SLC2A3 (Solute carrier family 2, facilitated glucose transporter member 3) in Canis lupus

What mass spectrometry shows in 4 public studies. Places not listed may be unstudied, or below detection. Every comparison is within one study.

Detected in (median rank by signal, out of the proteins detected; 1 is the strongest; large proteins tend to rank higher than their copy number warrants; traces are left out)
endothelial colony-forming cells | #3000 of 7200 (1 study)

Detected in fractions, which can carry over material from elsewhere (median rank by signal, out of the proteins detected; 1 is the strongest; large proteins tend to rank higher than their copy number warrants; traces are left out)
dog uterine stromal cells, extracellular vesicles | #620 of 2200 (1 study)

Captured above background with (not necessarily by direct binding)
anti-GFP pull-downs from MDCK-C7 cells expressing tagged human claudins or GFP | claudin 12 pull-down vs GFP alone | 2.6x (n=4)

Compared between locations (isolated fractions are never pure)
pooled cerebrospinal fluid from dogs | SEC fraction 3 vs SEC fraction 5 | 33x higher (n=3)